DGGA 18:2_18:2

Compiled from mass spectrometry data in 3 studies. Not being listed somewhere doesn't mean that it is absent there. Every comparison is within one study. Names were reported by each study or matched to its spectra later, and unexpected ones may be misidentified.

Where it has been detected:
latex (Hevea pauciflora): 1 study
latex (Hevea spruceana): 1 study
intestinal lumen (Homo sapiens): 1 study
stool (Homo sapiens): 1 study
feces (Mus musculus): 1 study